# Mus musculus Tax1-binding protein 1 homolog (Tax1bp1)

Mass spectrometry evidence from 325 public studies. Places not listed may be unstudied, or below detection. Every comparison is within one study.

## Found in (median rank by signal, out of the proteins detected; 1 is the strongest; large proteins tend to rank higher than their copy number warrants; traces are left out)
calvaria: no. 55 of 4600 (1 study)
femur: no. 78 of 6200 (1 study)
forearm bone: no. 91 of 6400 (1 study)
pelvis: no. 95 of 6100 (1 study)
E0771 cells: no. 250 of 6000 (1 study)
ML-1 cells: no. 380 of 7000 (1 study)
mast cells: no. 440 of 6600 (1 study)
B16-F10 cells: no. 740 of 7400 (1 study)
B16 cells: no. 770 of 5600 (1 study)
colon epithelium (Mus musculus with Citrobacter rodentium): no. 960 of 6300 (1 study)
mini-oocytes: no. 1100 of 6000 (1 study)
MH22a cells: no. 1100 of 6300 (1 study)
cytotoxic T cells: no. 1300 of 6600 (5 studies, 1000 to 3300)
full-grown oocytes: no. 910 of 3200 (2 studies, 790 to 1000)
round spermatids: no. 1300 of 6100 (2 studies, 1200 to 1300)
Ba/F3 cells: no. 1200 of 4900 (3 studies, 630 to 1300)
naive CD4+ T cells: no. 1200 of 4500 (1 study)
Hoxb8 progenitor cells: no. 1200 of 4800 (1 study)
oocytes: no. 1000 of 3600 (5 studies, 730 to 3400)
MII oocytes: no. 1300 of 5200 (3 studies, 1200 to 1500)
pulmonary artery smooth muscle cells: no. 880 of 2200 (1 study)
pancreatic cancer cells: no. 1600 of 7100 (1 study)
lung adenocarcinoma cells: no. 1500 of 5500 (1 study)
hematopoietic progenitor cells: no. 1600 of 6600 (1 study)
γδT17 cells: no. 1600 of 6100 (1 study)
Th2 cells: no. 1800 of 7200 (2 studies, 1600 to 2000)
MIN6 cells: no. 1900 of 8300 (1 study)
late 1-cell embryo: no. 1600 of 5200 (2 studies)
MutuDC cells: no. 1800 of 6400 (1 study)
1-cell embryo: no. 990 of 2000 (2 studies, 910 to 1100)
liver sinusoidal endothelial cells: no. 1800 of 6500 (1 study)
natural killer cells: no. 1500 of 4600 (2 studies, 1000 to 2000)
LLC cells: no. 1700 of 5500 (1 study)
blood progenitor cells: no. 2200 of 8300 (1 study)
late 2-cell embryo: no. 1700 of 5200 (2 studies, 1700 to 1800)
NIH-3T3 cells: no. 2000 of 6800 (3 studies, 720 to 3400)
colon epithelial cells: no. 2000 of 6800 (3 studies, 700 to 2400)
colon (Mus musculus with Citrobacter rodentium): no. 1700 of 4700 (1 study)
spermatocytes: no. 2100 of 7000 (1 study)
leukemia stem cells: no. 2000 of 6100 (2 studies, 1600 to 2400)
2-cell embryo: no. 1200 of 2200 (1 study)
IMG microglial cells: no. 2300 of 7700 (2 studies, 1900 to 2600)
peritoneal mast cells: no. 1800 of 4700 (1 study)
Th17 cells: no. 2000 of 6000 (1 study)
B cells: no. 2100 of 6800 (2 studies, 1500 to 2700)
embryo: no. 1900 of 5400 (2 studies, 720 to 3100)
lymph node fibroblastic reticular cells: no. 1400 of 2800 (1 study)
reticulocytes: no. 1200 of 1900 (1 study)
lymph node T cells: no. 2300 of 7000 (1 study)
activated B cells: no. 2400 of 7800 (2 studies, 2200 to 2700)
activated CD4+ T cells: no. 1900 of 4600 (2 studies, 1600 to 2200)
metaphase II oocytes: no. 1100 of 1600 (1 study)
cultured hippocampal neurons: no. 1900 of 4400 (1 study)
prefrontal cortex: no. 2200 of 6200 (3 studies, 2200 to 2700)
morula: no. 1900 of 4300 (2 studies, 1600 to 2200)
induced regulatory T cells: no. 1800 of 3800 (1 study)
posterior presomitic mesoderm: no. 2500 of 7400 (1 study)
testis: no. 2400 of 6600 (6 studies, 630 to 3300)
bone marrow-derived macrophages: no. 2400 of 6400 (4 studies, 1600 to 3000)
podocytes: no. 2500 of 7400 (1 study)
anterior presomitic mesoderm: no. 2600 of 7500 (1 study)
somites: no. 2600 of 7500 (1 study)
spermatogonia: no. 2600 of 7300 (1 study)
muscle stem cells: no. 2500 of 6900 (1 study)
embryonic cerebral cortex: no. 2200 of 5300 (1 study)
pancreatic cancer organoids: no. 2200 of 5100 (1 study)
cortical neurons: no. 2500 of 6700 (2 studies, 2100 to 3000)
cerebral cortex: no. 2600 of 6800 (7 studies, 2300 to 4700)
glomeruli: no. 3100 of 9700 (1 study)
embryo head: no. 2700 of 7400 (1 study)
fibroblasts: no. 2900 of 7900 (1 study)
thalamus: no. 3000 of 8800 (1 study)
forebrain: no. 2800 of 7600 (1 study)
skin fibroblasts: no. 2400 of 5400 (1 study)
intestinal crypts: no. 2000 of 3800 (2 studies, 1800 to 2200)
C2C12 cells: no. 2800 of 7200 (1 study)
spinal cord macrophages: no. 3100 of 8400 (1 study)
bone marrow inflammatory monocytes: no. 2800 of 6700 (1 study)
CLU177 cells: no. 2300 of 4100 (1 study)
retina: no. 3000 of 7300 (3 studies, 2700 to 4500)
oocytes and preimplantation embryos: no. 1800 of 2600 (1 study)
brain: no. 2900 of 6700 (18 studies, middle half 2100 to 3400)
embryonic fibroblasts: no. 3000 of 6800 (14 studies, middle half 2100 to 4000)
AML cells: no. 2700 of 5600 (1 study)
large intestine: no. 3100 of 7300 (1 study)
bone marrow pro/pre-B cells: no. 2400 of 4200 (1 study)
CD4+ T cells: no. 3100 of 7100 (6 studies, 1600 to 3900)
Y1 cells: no. 2100 of 3400 (1 study)
peritoneal exudate cells: no. 2600 of 4700 (1 study)
Hoxb8-derived neutrophils: no. 2300 of 3900 (1 study)
hippocampus: no. 2900 of 6000 (10 studies, middle half 2100 to 3600)
jejunum: no. 3300 of 7600 (2 studies, 2100 to 4400)
midbrain: no. 2700 of 5100 (1 study)
spleen B cells: no. 2900 of 5900 (2 studies, 2500 to 3300)
subcutaneous adipose tissue: no. 3500 of 8700 (1 study)
immortalized macrophages: no. 2700 of 4900 (1 study)
striatum: no. 3100 of 6500 (5 studies, 1900 to 3700)
Hepa 1-6 cells: no. 3400 of 7800 (1 study)
intestine: no. 3100 of 6200 (2 studies, 2200 to 3900)
kidney: no. 3000 of 5900 (10 studies, middle half 2700 to 3400)
mIMCD3 cells: no. 2900 of 5400 (1 study)
CD8+ T cells: no. 3200 of 6700 (11 studies, middle half 1900 to 3500)
kidney glomerulus: no. 3700 of 8800 (1 study)
brown adipose tissue: no. 2900 of 5400 (4 studies, 1700 to 4300)
T cells: no. 3300 of 6800 (2 studies, 2700 to 3800)
NSC-34 cells: no. 3200 of 6300 (1 study)
heart left ventricle: no. 2900 of 5100 (2 studies, 2200 to 3600)
spleen: no. 3600 of 7800 (8 studies, middle half 2800 to 4800)
ovary: no. 3400 of 6900 (2 studies, 3300 to 3500)
lung: no. 3300 of 6600 (11 studies, middle half 2700 to 4000)
cerebellum: no. 3200 of 6000 (3 studies, 2600 to 4000)
visceral adipose tissue: no. 3900 of 8700 (1 study)
blood basophils: no. 2500 of 3700 (1 study)
bone marrow: no. 3600 of 7600 (2 studies, 2900 to 4300)
tenocytes: no. 3300 of 6200 (1 study)
neural retina: no. 3100 of 5300 (1 study)
gonadal adipose tissue: no. 3400 of 6400 (1 study)
lung tumor: no. 3100 of 5500 (1 study)
bone marrow neutrophils: no. 2800 of 4200 (1 study)
colon: no. 4000 of 8800 (3 studies, 3800 to 4200)
epididymal white adipose tissue: no. 3300 of 6200 (3 studies, 3100 to 4100)
hepatoma cells: no. 4000 of 8600 (1 study)
naive CD8+ T cells: no. 2900 of 4700 (2 studies, 2900 to 3000)
paw skin: no. 3600 of 6900 (2 studies, 3400 to 3700)
head: no. 3300 of 5800 (1 study)
cortical GFP-negative cells: no. 3000 of 4700 (1 study)
heart: no. 3000 of 4700 (8 studies, middle half 2600 to 3300)
N9 microglia: no. 3500 of 6300 (1 study)
pancreatic islets: no. 4000 of 8500 (2 studies, 3200 to 4900)
bone marrow monocytes: no. 2800 of 4100 (1 study)
dorsal root ganglion: no. 4100 of 8800 (2 studies, 4100 to 4200)
Neuro-2a cells: no. 3800 of 7200 (2 studies, 3200 to 4300)
liver: no. 3400 of 6000 (21 studies, middle half 2700 to 3800)
primary neurons: no. 4300 of 9200 (1 study)
embryonic stem cells: no. 3400 of 5700 (12 studies, middle half 3200 to 3800)
macrophages: no. 3300 of 5500 (2 studies, 3000 to 3700)
cortical astrocytes: no. 3700 of 6500 (1 study)
gastric epithelial cells: no. 3000 of 4400 (1 study)
hypothalamus: no. 3700 of 6600 (2 studies, 3400 to 4100)
diaphragm: no. 3600 of 6100 (1 study)
subcutaneous white adipose tissue: no. 4000 of 7100 (2 studies, 3300 to 4600)
blood myeloid cells: no. 3700 of 6000 (1 study)
sciatic nerve: no. 4000 of 7100 (2 studies, 3900 to 4000)
small intestine epithelium: no. 3300 of 4900 (1 study)
distal colon: no. 3700 of 6000 (1 study)
hepatocytes: no. 4200 of 7700 (2 studies, 3400 to 5100)
proximal colon: no. 3800 of 5900 (1 study)
peritoneal macrophages: no. 4100 of 6800 (1 study)
cancer-associated fibroblasts: no. 3700 of 5500 (1 study)
thymus: no. 4400 of 7900 (2 studies, 3800 to 5000)
thoracic aorta: no. 4400 of 7900 (1 study)
microglia: no. 4200 of 7000 (5 studies, 3000 to 4900)
intestinal epithelial cells: no. 4300 of 7300 (1 study)
lung fibroblasts: no. 4300 of 7100 (1 study)
small cell lung cancer cells: no. 3900 of 5700 (1 study)
splenic red pulp macrophages: no. 4100 of 6400 (1 study)
adipose tissue: no. 4100 of 6500 (1 study)
BV-2 cells: no. 4700 of 8100 (1 study)
glomerulus: no. 4400 of 7200 (2 studies, 3800 to 5100)
immortalized bone marrow-derived macrophages: no. 4200 of 6300 (1 study)
hippocampal neurons: no. 4500 of 7300 (2 studies, 3800 to 5300)
stomach: no. 4700 of 7700 (2 studies, 3700 to 5700)
astrocytes: no. 4300 of 6200 (1 study)
small intestine: no. 4500 of 6900 (1 study)
gonadal white adipocytes: no. 4800 of 7600 (1 study)
mammary xenograft tumor (Homo sapiens with Mus musculus): no. 5000 of 8300 (1 study)
brain endothelial cells: no. 4900 of 7200 (1 study)

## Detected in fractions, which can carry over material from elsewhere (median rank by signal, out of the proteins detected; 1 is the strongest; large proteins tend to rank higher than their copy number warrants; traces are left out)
B16-F10 cells, extracellular vesicles: no. 86 of 1400 (2 studies, 80 to 91)
B16-F1R2 cells, extracellular vesicles: no. 110 of 1500 (1 study)
B16-F1 cells, extracellular vesicles: no. 220 of 1500 (1 study)
E0771 LM2 cells, plasma membrane: no. 780 of 3300 (1 study)
liver, extracellular matrix: no. 720 of 2800 (1 study)
bone marrow, cytoplasm: no. 1300 of 7300 (1 study)
bone marrow, membranes: no. 1600 of 8500 (1 study)
brain and spinal cord, myelin: no. 1200 of 4400 (1 study)
cerebral cortex, synaptoneurosomes: no. 2000 of 8600 (1 study)

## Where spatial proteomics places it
actin cytoskeleton: E14TG2a cells

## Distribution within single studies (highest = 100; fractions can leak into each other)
MII oocytes 100, late 1-cell embryo 76, late 2-cell embryo 60, 4-cell embryo 55, down to blastocyst 27
fractions of neural stem cells: cytosol 100, whole 64, nucleus 44
fractions of 4T1 cells: motile vesicles 100, blebbisomes 97, small extracellular vesicles 46, large extracellular vesicles 33, down to 2800 g pellet 13

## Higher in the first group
activated vs naive — primary B cells from mouse lymph nodes — 3× (n=3)
anti-IgM (40 h) vs naive — B cells purified from lymph nodes of adult C57BL/6 mice — 1.6× (n=3)
methyl beta-cyclodextrin (24 h) vs vehicle — membrane fraction of bone marrow cells from INR leukemic mice cultured ex vivo — 1.5× (n=3)
Acly shRNA knockdown vs control — mouse C3H10T1/2 cells — 1.8× (n=3)
CD3/CD28 activation for 24 h vs non-stimulated, empty vector — primary CD4+ T cells from mice transduced with an empty vector — 2× (n=4)
CD3/CD28 activation for 48 h vs non-stimulated, empty vector — primary CD4+ T cells from mice transduced with an empty vector — 4× (n=4)
CD3/CD28 stimulation for 48 h vs not stimulated, Foxk1 knockout — CD8+ T cells from wild-type mice — 2.1× (n=4)
wild-type C. rodentium-attached cells (6 dpi) vs uninfected — EpCAM+ colonic epithelial cells sorted from distal colon of C57BL/6 mice — 1.5× (n=3)
CRM12 C. rodentium-attached cells (6 dpi) vs uninfected — EpCAM+ colonic epithelial cells sorted from distal colon of C57BL/6 mice — 1.4× (n=3)
ZNG1 mutant vs wild type, both with Beng50 — cultured mouse cells with mutant ZNG1 vs cultured mouse cells with wild-type ZNG1 — 4.4× (n=4)
24 h of epiblast-like cell induction vs untreated — mouse embryonic stem cells (E14TG2a) differentiated towards epiblast-like cells — 2× (n=4)
48 h of epiblast-like cell induction vs untreated — mouse embryonic stem cells (E14TG2a) differentiated towards epiblast-like cells — 2.6× (n=4)
72 h of epiblast-like cell induction vs untreated — mouse embryonic stem cells (E14TG2a) differentiated towards epiblast-like cells — 2.5× (n=4)
serum/LIF steady state vs 2iL ground state — mouse E14Tg2a embryonic stem cells — 2.2× (n=3)
epiblast-like stem cells (72 h) vs 2iL ground state — mouse E14Tg2a embryonic stem cells — 3.3× (n=3)
2iL to serum/LIF for 1 day vs 2iL — mouse E14Tg2a embryonic stem cells — 4.8× (n=3)
2iL to serum/LIF for 3 days vs 2iL — mouse E14Tg2a embryonic stem cells — 2.9× (n=3)
2iL to serum/LIF for 7 days vs 2iL — mouse E14Tg2a embryonic stem cells — 2.7× (n=3)
48 h vs 0 h — mouse embryonic stem cell-derived gastruloids — 1.8× (n=3)
72 h vs 0 h — mouse embryonic stem cell-derived gastruloids — 1.5× (n=3)
120 h vs 0 h — mouse embryonic stem cell-derived gastruloids — 1.7× (n=3)
6-AN/Cys@ZIF-8 (24 h) vs untreated — mouse Hepa1-6 hepatoma cells — 2.6× (n=4)
LPS (24 h) vs untreated, in wild type cells — immortalized adult-derived mouse microglial (IMG) cells — 1.5× (n=3)
LPS (24 h) vs untreated, in Kdm5b knockout cells — immortalized adult-derived mouse microglial (IMG) cells — 1.6× (n=3)
LPS (6 h) vs untreated, in MARCKS knockout cells — immortalized mouse macrophages with CRISPR MARCKS knockout — 1.7× (n=3)
LPS (24 h) vs untreated, in MARCKS knockout cells — immortalized mouse macrophages with CRISPR MARCKS knockout — 1.6× (n=3)
high-fat diet-induced obesity vs chow-fed control — inguinal white adipose tissue of adult male C57BL/6J mice — 1.9× (n=5)
Mycobacterium tuberculosis infection (MOI 5, 24 h) vs uninfected — J774.2 mouse macrophage cells — 2.5× (n=3)
Foxn1 overexpression vs GFP control, both in normoxia — cultured mouse keratinocytes co-cultured with dermal fibroblasts — 2.9×
Foxn1 overexpression vs GFP control, both in hypoxia — cultured mouse keratinocytes co-cultured with dermal fibroblasts — 2.2×
hepatocyte-specific HyD-LIR-Venus expression (Alb-Cre) vs HyD-LIR flox/flox control without Cre — livers of 5-week-old HyD-LIR flox/flox mice — 2.8×
hepatocyte-specific Atg7 knockout vs control — cytoplasmic fraction of livers from 3-month-old C57BL/6 mice — 3.7×
Neisseria OMVs (50 µg/mL, 24 h) vs PBS — mouse macrophages in culture — 2.5× (n=3)
LPS (100 ng/ml, 24 h) vs untrained — macrophages differentiated in culture from mouse Hoxb8 progenitors with M-CSF — 3.7× (n=4)
poly(I:C) (10 µg/ml, 24 h) vs untrained — macrophages differentiated in culture from mouse Hoxb8 progenitors with M-CSF — 2.8× (n=4)
IL-4 and IL-33 vs untreated — cultured primary mouse mast cells — 1.6× (n=4)
low arginine vs normal arginine medium, both with DMSO — mouse MBEC4 brain microvascular endothelial cells — 1.9× (n=3)
low arginine vs normal arginine medium, both with GCN2iB — mouse MBEC4 brain microvascular endothelial cells — 2.1× (n=3)
osmotic stress (sucrose 450 mosm/L, 24 h) vs control medium, both mock transfected — mouse embryonic fibroblast (MEF) cells — 13× (n=5)
osmotic stress (sucrose 450 mosm/L, 24 h) vs control medium, both Bpgm knockdown — mouse embryonic fibroblast (MEF) cells — 13× (n=5)
APP NL-G-F knock-in vs wild type, 12 months old — CD11b-positive microglia isolated from cerebrum of mice — 2× (n=3)
bafilomycin A1 vs mock — MutuDC dendritic cell line from mouse — 1.6× (n=3)
postnatal day 5 vs day 2 — oocytes isolated from mouse ovaries — 7.6× (n=6)
cerulein-induced acute pancreatitis vs sham — pancreas of mice — 1.9× (n=6)
beta-cell Vps41 knockout vs floxed control — pancreatic islets of female mice — 16× (n=3)
24 h 2D culture of primary hepatocytes vs whole liver — primary hepatocytes isolated from liver of adult male C57BL/6NTac mice and 2D-cultured vs liver of adult male C57BL/6NTac mice — quantified only in Cultured 24 h (n=8)
IL-4 (48 h) vs untreated — mouse RAW264.7 macrophage cell line — 3.1× (n=3, technical repeats)
Psmb7 knockout vs ROSA control knockout, untreated — RAW264.7-Dox-Cas9 mouse macrophage cells with Cas9 induced by doxycycline — 1.6× (n=3)
Psmb7 knockout vs ROSA control knockout, both stimulated with LPS — RAW264.7-Dox-Cas9 mouse macrophage cells with Cas9 induced by doxycycline — 1.8× (n=3)
Ypel5 conditional knockout vs wild type — sorted blood reticulocytes of mice — 1.4× (n=3)
Ube2h conditional knockout (Vav1-Cre) vs wild type — sorted blood reticulocytes of mice — 1.3× (n=3)
Maea conditional knockout (Vav1-Cre) vs wild type — sorted blood reticulocytes of mice — 1.6× (n=2)
zygotene vs leptotene spermatocytes — sorted male germ cells from mouse testis — 1.7× (n=3)

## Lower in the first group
quizartinib (24 h) vs untreated — mouse Ba/F3 cells expressing FLT3-ITD with the insertion in the juxtamembrane domain — 1.8× (n=4)
Zbed6 knockout vs wild type — C2C12 mouse myoblast cells — 1.8×
200 nM halofuginone (5 h) vs untreated, in eIF2α S/S cells — mouse embryonic fibroblasts with wild-type eIF2α (S/S) — 1.6× (n=2)
Lonp1 siRNA knockdown (48 h) vs non-targeting siRNA — immortalized mouse embryonic fibroblasts — quantified only in control (n=3)
CHIR99021 only (PD0325901 withdrawn) for 3 days vs 2iL — mouse E14Tg2a embryonic stem cells — quantified only in 2iL control (n=3)
day 4 neutrophils vs day 0 progenitors, control cells — neutrophils differentiated from mouse Hoxb8 cells for 4 days vs mouse Hoxb8 cell-derived progenitors, before differentiation — 2.5× (n=3)
WNK1 inhibitor Compound 12 (3 h) vs DMSO — Wnk1 fl/- MLL-AF9 mouse leukaemia cells grown in culture — 1.4× (n=4)
postnatal day 15 vs day 10 — oocytes isolated from mouse ovaries — 1.7× (n=6)
Mov10l1 conditional knockout vs littermate control — testes of adult mice — 1.6× (n=5)

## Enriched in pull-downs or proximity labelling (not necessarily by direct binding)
Myc-BirA*-TRIM9 deltaRING pull-down vs Myc-BirA* alone — streptavidin pull-downs of biotinylated proteins from cultured mouse embryonic cortical neurons — 11× (n=2)
Myc-BirA*-TRIM67 deltaRING pull-down vs Myc-BirA* alone — streptavidin pull-downs of biotinylated proteins from cultured mouse embryonic cortical neurons — 6× (n=2)
anti-GR pull-down vs IgG pull-down, in wild-type cells — anti-GR ChIP pull-downs from mouse embryonic fibroblasts — 4.2× (n=3)
LysoTag lysosome IP vs mock IP — anti-HA pull-downs from homozygous VPS35 D620N knock-in mouse embryonic fibroblasts — 6.8× (n=6)
with biotin-phenol vs without biotin-phenol, wild-type TBK1 — streptavidin pull-downs of protease-protected autophagosome content from APEX2-LC3B-expressing mouse embryonic fibroblasts — 2.5× (n=4, technical repeats)
IL-17 stimulation (15 min) vs post-lysis control — IL-17 receptor complex pull-downs from mouse ST2 cells — quantified only in IL-17 stimulated (n=5)
Anxa1-Cre APEX2 pull-down vs Cre-negative control, Lrrk2 G2019S vehicle — streptavidin pull-downs of APEX2-biotinylated proteins from the striatum of adult mice with Anxa1-Cre-targeted dopamine axons — quantified only in G2019S vehicle (n=3)
inceptor antibody IP vs isotype control IP — anti-inceptor immunoprecipitates from testis of adult wild-type mice vs anti-IgG isotype control immunoprecipitates from testis of adult wild-type mice — 9.6× (n=6)

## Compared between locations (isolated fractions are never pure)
MoVes vs small EVs — extracellular vesicles from mouse 4T1 breast cancer cells — 2.4× higher (n=3)
MoVes vs large EVs — extracellular vesicles from mouse 4T1 breast cancer cells — 2.6× higher (n=3)
GFP-positive interneurons vs GFP-negative cells, both sham — Mus musculus — 4.4× higher (n=6)
cTECs vs mTECs — Mus musculus — 1.4× higher (n=3)
kidney vs liver, ZT7 — Mus musculus nuclear extract — 2.9× higher (n=3)
liver vs brain — Mus musculus — 1.6× lower (n=2)
liver vs brain — Mus musculus — 1.4× lower (n=2)
nucleus vs cytosol — mouse neural stem cells — 2.1× lower (n=4)
sorted mast cells vs total peritoneal exudate cells — Mus musculus — 2.7× higher (n=6)
pDC vs cDC1 — Mus musculus — 1.9× lower (n=4)
TIS vs parental cell lysate — Mus musculus T-cell blasts — 10× higher (n=3)
exosomes vs parental cell lysate — Mus musculus T-cell blasts — 24× higher (n=3)
TIS vs parental cell lysate — Mus musculus T-cell blasts — 11× higher (n=3)

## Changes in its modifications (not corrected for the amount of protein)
S138 phosphorylation (Q3UKC1): Ybx1 shRNA knockdown vs non-targeting shRNA — mouse Ba/F3 pro-B cells expressing JAK2 V617F — 2× lower (n=4)
S240 phosphorylation (Q3UKC1): Ybx1 shRNA knockdown vs non-targeting shRNA — mouse Ba/F3 pro-B cells expressing JAK2 V617F — 2.1× lower (n=4)
S254 phosphorylation (Q3UKC1): quizartinib (24 h) vs untreated — mouse Ba/F3 cells expressing FLT3-ITD with the insertion in the juxtamembrane domain — 3.4× lower (n=4)
S313 phosphorylation (Q3UKC1): Ybx1 shRNA knockdown vs non-targeting shRNA — mouse Ba/F3 pro-B cells expressing JAK2 V617F — 2.4× lower (n=4)
S491 phosphorylation (Q3UKC1): quizartinib (24 h) vs untreated — mouse Ba/F3 cells expressing FLT3-ITD with the insertion in the juxtamembrane domain — 3.5× lower (n=4)
S632 phosphorylation (Q3UKC1): Ybx1 shRNA knockdown vs non-targeting shRNA — mouse Ba/F3 pro-B cells expressing JAK2 V617F — 1.6× lower (n=4)
S632 phosphorylation (Q3UKC1): high KCl (56 mM, 5 min) vs low KCl (5.6 mM, 5 min) — cultured hippocampal neurons from mouse embryos (DIV21) — 1.3× lower (n=4)
S632 phosphorylation (Q3UKC1): day 3 vs day 1 after plating, wild-type Erk1 — mouse NIH3T3 cell clones stably expressing human Erk1 — 2.4× lower (n=3)
S693 phosphorylation (Q3UKC1): JAK2 V617F vs wild-type JAK2, both untreated — mouse Ba/F3 pro-B cells expressing JAK2 — 1.7× lower (n=4)
S693 phosphorylation (Q3UKC1): EPO vs untreated, wild-type JAK2 — mouse Ba/F3 pro-B cells expressing JAK2 — 2× higher (n=4)
S693 phosphorylation (Q3UKC1): ruxolitinib and EPO vs EPO alone, wild-type JAK2 — mouse Ba/F3 pro-B cells expressing JAK2 — 3.3× lower (n=4)
S708 phosphorylation (Q3UKC1): Ybx1 shRNA knockdown vs non-targeting shRNA — mouse Ba/F3 pro-B cells expressing JAK2 V617F — 1.6× lower (n=4)
T11 phosphorylation (Q3UKC1): Ybx1 shRNA knockdown vs non-targeting shRNA — mouse Ba/F3 pro-B cells expressing JAK2 V617F — 1.6× higher (n=4)
T131 phosphorylation (Q3UKC1): chronic insulin vs untreated, both insulin-stimulated — mouse 3T3-L1 adipocytes differentiated in culture — 3.9× higher (n=4)
T131 phosphorylation (Q3UKC1): antimycin A vs untreated, both insulin-stimulated — mouse 3T3-L1 adipocytes differentiated in culture — 5.8× higher (n=4)
T131 phosphorylation (Q3UKC1): Ybx1 shRNA knockdown vs non-targeting shRNA — mouse Ba/F3 pro-B cells expressing JAK2 V617F — 2.2× lower (n=4)